oprI – Major outer membrane lipoprotein, Pseudomonas aeruginosa [P11221]

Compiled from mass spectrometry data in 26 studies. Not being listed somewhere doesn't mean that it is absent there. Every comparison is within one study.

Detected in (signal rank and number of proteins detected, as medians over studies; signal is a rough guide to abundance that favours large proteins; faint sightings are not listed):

- intracellular in epithelial cells (Pseudomonas aeruginosa with Homo sapiens) | #4 of 4200 (1 study)
- cultured cells (Pseudomonas aeruginosa with Pseudomonas phage phiKZ) | #16 of 3000 (2 studies, 11 to 20)
- cultured cells | #26 of 2200 (17 studies, middle half 11 to 51)
- cultured cells (Pseudomonas aeruginosa with Pseudomonas phage WCHPA-P1) | #160 of 3400 (1 study)
- cultured cells (Pseudomonas aeruginosa with Achromobacter xylosoxidans) | #180 of 840 (1 study)

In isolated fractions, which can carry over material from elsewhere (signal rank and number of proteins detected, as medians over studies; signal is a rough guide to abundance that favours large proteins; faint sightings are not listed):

- cultured cells, membranes | #8 of 2000 (2 studies, 4 to 12)
- cultured cells, outer membrane | #6 of 490 (1 study)
- cultured cells, extracellular vesicles | #94 of 1500 (2 studies, 7 to 180)
- cultured cells, culture medium | #71 of 440 (3 studies, 40 to 150)
- cultured cells, soluble fraction | #380 of 2200 (1 study)

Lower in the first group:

- hydrogen peroxide (2 h) vs untreated 2 h control — Pseudomonas aeruginosa clinical isolate LESB58 grown in cation-adjusted Mueller-Hinton broth — 3.9× (n=4)

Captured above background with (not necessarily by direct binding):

- heme probe IW02 vs DMSO — probe-labelled, biotin-enriched proteins from Pseudomonas aeruginosa PAO1 cells — 7× (n=4)